Flagellum attachment zone protein 6 (C4B63_43g197) in Trypanosoma cruzi

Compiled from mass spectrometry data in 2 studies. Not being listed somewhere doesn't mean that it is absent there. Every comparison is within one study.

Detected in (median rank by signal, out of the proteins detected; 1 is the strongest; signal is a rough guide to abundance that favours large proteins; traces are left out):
- trypomastigotes [rank 790 of 2300 (1 study)]
- cultured cells [rank 2000 of 3200 (1 study)]

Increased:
- Trypanosoma cruzi Sylvio X10 metacyclic trypomastigotes purified from culture vs Trypanosoma cruzi Sylvio X10 epimastigotes from axenic culture; metacyclic trypomastigotes vs epimastigotes: 1.8× (n=4)
- Trypanosoma cruzi Sylvio X10 cell culture-derived trypomastigotes from infected H9-C2 cardiomyocyte cultures vs Trypanosoma cruzi Sylvio X10 epimastigotes from axenic culture; cell-derived trypomastigotes vs epimastigotes: 3.2× (n=4)